dxr – 1-deoxy-D-xylulose 5-phosphate reductoisomerase, Pseudomonas putida

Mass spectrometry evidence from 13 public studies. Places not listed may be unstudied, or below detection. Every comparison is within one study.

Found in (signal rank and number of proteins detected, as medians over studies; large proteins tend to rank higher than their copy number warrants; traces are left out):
cultured cells  #1200 of 2000 (12 studies, middle half 1000 to 1400)

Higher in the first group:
2-aminoethylphosphonate as sole phosphorus source vs low phosphate, in membrane-enriched fraction of cultured Pseudomonas putida BIRD-1 ΔaepXVW mutant cells: 5.7-fold (n=3)

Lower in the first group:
isoprenol vs no isoprenol, in Pseudomonas putida KT2440 strain HGL0500 cultured in M9 glucose medium: 2.6-fold (n=3)
acetate vs glucose as carbon source, in Pseudomonas putida KT2440 wild-type strain cultures: 2.8-fold (n=3)
glucose with acetate vs glucose alone, in Pseudomonas putida KT2440 wild-type strain cultures: 2.2-fold (n=3)
48 h vs 8 h in deepwell plates, in Pseudomonas putida KT2440 engineered strain 2595: 1.7-fold (n=3)
CRISPRi PP_0813+PP_0814+PP_0815 vs control strain, in Pseudomonas putida KT2440 CRISPRi strains engineered for isoprenol production: 2-fold (n=3)